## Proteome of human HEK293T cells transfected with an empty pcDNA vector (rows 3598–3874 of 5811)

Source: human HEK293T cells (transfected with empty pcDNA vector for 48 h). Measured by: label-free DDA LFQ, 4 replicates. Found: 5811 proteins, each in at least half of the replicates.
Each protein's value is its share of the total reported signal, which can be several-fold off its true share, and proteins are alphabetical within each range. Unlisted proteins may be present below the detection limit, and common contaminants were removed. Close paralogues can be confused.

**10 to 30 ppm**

- AAMDC
- AARSD1
- ABCB1
- ABCB8
- ABCC4
- ABHD14B
- ACBD5
- ACP6
- ACTR10
- AFG2A
- ALAS1
- ALG6
- ANAPC1
- ANAPC10
- ANKS1A
- ANO6
- APOL2
- ARFGAP3
- ARFGEF2
- ARK2N
- ARMC6
- ASAH1
- ASRGL1
- ATG4B
- ATPAF2
- ATRIP
- BCAT1
- BCR
- BRAT1
- BRPF1
- BTAF1
- C11orf54
- C15orf40
- CAMK2G/CAMK2B
- CBFB
- CBLL1
- CBR3
- CBX2
- CD46
- CDC16
- CDC42BPB
- CDC45
- CDCA3
- CDK5RAP1
- CDYL
- CHCHD10
- CHD3
- CHMP4A
- CIAO2B
- CKS1B
- CNIH1
- CNN2
- CNNM4
- CNOT11
- COMMD3
- COMMD8
- COPS7B
- CORO7
- COX11
- COX19
- CUL9
- CYFIP2
- DCUN1D1
- DHX57
- DOCK8
- DOHH
- DPY19L1
- DPY30
- DST
- DUSP11
- DUSP9
- EDEM3
- EGLN1
- EIF1AD
- EIF4ENIF1
- ELP2
- ENOPH1
- ERC1
- ERCC2
- ERG28
- EXOC8
- FAM169A
- FAM91A1
- FKBP15
- FRG1
- FUCA1
- GATD1
- GEMIN6
- GFUS
- GGA1
- GMPR2
- GNB1L
- GPN1
- GSPT2
- HIKESHI
- HINT3
- HS1BP3
- HSPG2
- HTT
- IFT25
- IRAK1
- ITGA2
- ITPR3
- JUN
- KAT6A
- KCTD5
- KRAS
- L1RE1
- LMO7
- LNPEP
- LONP2
- LRRC1
- LSM1
- LSM12
- LYRM2
- LYRM4
- MAGOHB
- MAN1A1
- MAN2A1
- MAP7
- MARK3
- MBLAC2
- MBOAT2
- MED24
- MED4
- METTL13
- METTL15
- MGAT1
- MIEF1
- MKRN2
- MLLT1
- MLYCD
- MNAT1
- MPC1
- MRPL33
- MRPS18C
- MSMO1
- MTFR1
- MTHFS
- MTIF3
- MTNAP1
- MTRF1L
- MUL1
- MVD
- MYH14
- MYO5C
- NAA40
- NAGLU
- NCEH1
- NCR3LG1
- NDFIP1
- NECTIN3
- NEPRO
- NGRN
- NHEJ1
- NME6
- NOMO1
- NSMCE2
- NSMCE4A
- NUBP2
- NUDCD1
- NUDCD3
- NUDT1
- NUDT12
- OTUD6B
- PALM2AKAP2
- PAXIP1
- PBXIP1
- PCID2
- PCYOX1L
- PDK2
- PDXP
- PECR
- PHACTR4
- PHF8
- PITPNA
- PKP4
- POFUT2
- POLR3A
- POLR3B
- POMK
- PPFIBP1
- PPM1A
- PPP2R5D
- PSPH
- PTMS
- PTPRK
- PURB
- RABGEF1
- RAMAC
- RANBP10
- RANBP9
- RAP2C
- RBM7
- RETREG3
- RFX1
- RLF
- RNASEH2B
- RNF169
- RNPC3
- RPP25L
- RPP40
- RPS6KA1
- RRAGC/RRAGD
- RYBP
- SAP130
- SDHD
- SELENBP1
- SERF2
- SETD1A
- SFT2D3
- SH3BGRL3
- SH3GLB2
- SHOC2
- SLC30A7
- SLC35B2
- SLC35F6
- SLC44A1
- SLC7A2
- SMARCA2
- SNCA
- SNIP1
- SPATS2L
- SPC25
- SPECC1
- SPPL2A
- SUDS3
- SUPT4H1
- TAF10
- TARBP2
- TBC1D23
- TBC1D9B
- TBCC
- TIMM17A
- TIMM21
- TIMM22
- TKFC
- TMEM106B
- TMEM161A
- TMLHE
- TOR1B
- TRABD
- TRAM1
- TRMT61B
- TRUB2
- TTC19
- TUBB2B
- UBE2Z
- UBE4B
- UQCC4
- USP48
- VAC14
- VAMP8
- VPS33A
- WDR11
- WDR26
- WDR4
- WDR89
- WIPI2
- WRNIP1
- YIF1A
- YRDC
- ZCCHC3
- ZCCHC9
- ZCRB1
- ZFP91
- ZGPAT
- ZMAT2
- ZNF503
- ZNF592
- ZNF644
- ZNF703
- ZNF768
- ZNF787
- ZNF830
- ZNHIT2
- ZNHIT6